## Homo sapiens MUC4 – Mucin-4

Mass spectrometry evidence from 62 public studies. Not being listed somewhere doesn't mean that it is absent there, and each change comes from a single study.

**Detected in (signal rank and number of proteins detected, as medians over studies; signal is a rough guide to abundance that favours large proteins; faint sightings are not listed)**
- feces; #74 of 610 (1 study)
- breast milk; #190 of 460 (1 study)
- low-grade serous ovarian cancer cells; #670 of 3400 (1 study)
- bronchoalveolar lavage fluid; #520 of 1800 (5 studies, 490 to 1600)
- sputum; #470 of 1400 (4 studies, 170 to 1300)
- uterine fluid; #720 of 2400 (1 study)
- vagina (microbial community with Homo sapiens); #360 of 520 (1 study)
- HPAC cells; #1100 of 4300 (2 studies, 1100 to 1200)
- amniotic fluid; #940 of 1700 (2 studies, 850 to 1000)
- colon goblet cells; #1900 of 6800 (1 study)
- tear fluid; #1300 of 2700 (4 studies, 420 to 1500)
- nasal epithelium ALI culture (Homo sapiens with Severe acute respiratory syndrome coronavirus 2); #1700 of 4300 (1 study)
- NCI-H292 cells; #1200 of 2000 (1 study)
- nasal epithelium ALI culture; #1700 of 4300 (1 study)
- OE33 cells; #2400 of 5500 (1 study)
- epithelium overlying fibroblastic foci; #1700 of 2500 (1 study)
- H441 cells; #2900 of 7600 (3 studies, 1400 to 3600)
- esophageal epithelium; #1700 of 2500 (1 study)
- Panc 10.05 cells; #2700 of 5500 (1 study)
- EBC-1 cells; #2600 of 5000 (2 studies, 1900 to 3400)
- bronchial epithelial cells; #2300 of 3700 (1 study)
- honeycomb cyst airway; #2300 of 3500 (1 study)
- pancreatic cancer cell lines; #2300 of 3500 (1 study)
- colorectal adenoma; #3200 of 6300 (2 studies, 2000 to 4400)
- bronchial epithelial cells (Homo sapiens with Severe acute respiratory syndrome coronavirus 2); #3300 of 5400 (1 study)
- bile duct; #3200 of 4600 (1 study)
- low-grade serous ovarian carcinoma cell lines; #3600 of 5500 (1 study)
- SCaBER cells; #3700 of 5400 (1 study)
- colorectal tumor; #5400 of 10000 (1 study)
- SU.86.86 cells; #4900 of 7900 (1 study)
- lung; #5800 of 9800 (2 studies, 4100 to 7500)

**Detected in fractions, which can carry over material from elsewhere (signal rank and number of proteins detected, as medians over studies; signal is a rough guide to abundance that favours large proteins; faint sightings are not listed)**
- nasal epithelial cells, mucus; #61 of 4000 (1 study)
- bronchial epithelial cells, mucus; #73 of 4000 (1 study)
- 3D airway model, culture medium; #13 of 61 (1 study)
- milk, extracellular vesicles; #22 of 140 (1 study)
- bronchial epithelial cells, apical secretome; #49 of 500 (1 study)
- amniotic fluid, extracellular vesicles; #270 of 3400 (3 studies, 110 to 560)
- bronchoalveolar lavage fluid, depleted of abundant proteins; #360 of 1700 (1 study)
- pancreatic cancer cell lines, culture medium; #370 of 1800 (1 study)
- pancreatic cancer cell lines, cell surface; #660 of 3600 (1 study)

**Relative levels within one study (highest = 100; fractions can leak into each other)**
- pancreas cancer cell lines 100, esophagus cancer cell lines 26, upper aerodigestive tract cancer cell lines 20, biliary tract cancer cell lines 19, down to thyroid cancer cells 9
- HCC1937 cells 100, HCC70 cells 51, HCC1187 cells 18, MCF7 cells 16, down to HCC1569 cells 12
- HPAC cells 100, Panc 10.05 cells 23, PANC-1 cells 3, SW1990 cells 1

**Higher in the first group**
- human A431 epidermoid carcinoma cells; gefitinib (24 h) vs untreated, both with control siRNA: 1.5-fold (n=3)
- human A431 epidermoid carcinoma cells; gefitinib (48 h) vs untreated, both with control siRNA: 2-fold (n=3)
- human A431 epidermoid carcinoma cells; gefitinib (24 h) vs untreated, both with BCL6 siRNA: 1.4-fold (n=3)
- human A431 epidermoid carcinoma cells; gefitinib (48 h) vs untreated, both with BCL6 siRNA: 1.4-fold (n=3)
- extracellular vesicles isolated from human amniotic fluid; term vs second trimester gestation: 3.2-fold (n=6)
- microdissected parenchymal regions of pancreas from pancreatic ductal adenocarcinoma patients; neoplastic parenchyma vs histologically healthy acinar parenchyma: 2.9-fold (n=9)
- laser-microdissected cells from formalin-fixed prostate tissue of a patient with signet ring cell carcinoma; signet ring carcinoma cells vs non-cancerous epithelial cells: quantified only in signet ring cells (n=3)
- sputum of adults and adolescents; primary ciliary dyskinesia vs cystic fibrosis before therapy: 4.1-fold (n=29)
- sputum of adults and adolescents; primary ciliary dyskinesia vs cystic fibrosis on elexacaftor/tezacaftor/ivacaftor therapy: 2.4-fold (n=29)
- sputum of people with cystic fibrosis; ELX/TEZ/IVA treatment vs baseline before treatment: 2.4-fold (n=23)

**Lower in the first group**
- primary normal human bronchial epithelial cells (NHBE) grown in culture; DZNep vs vehicle, mock-infected: 3.1-fold (n=6)
- primary normal human bronchial epithelial cells (NHBE) grown in culture; DZNep vs vehicle, SARS-CoV-2 infected: 2.2-fold (n=6)
- human induced pluripotent stem cells differentiated into keratinocytes in culture; passage 0 vs day 17 of differentiation: quantified only in Day 17 (n=5)

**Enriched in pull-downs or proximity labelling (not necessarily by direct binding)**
- StcE E447D mucin pull-downs from human Capan-2 pancreatic cancer cell lysate vs human Capan-2 pancreatic cancer cell lysate; StcE E447D pull-down vs unenriched lysate: 1100-fold (n=3)
- human L3.6pl pancreatic cancer cells; 3D spheroids (tumor-initiating cell enriched) vs 2D culture: 3-fold (n=2)
- human L3.6sl pancreatic cancer cells; 3D spheroids (tumor-initiating cell enriched) vs 2D culture: 1.5-fold (n=2)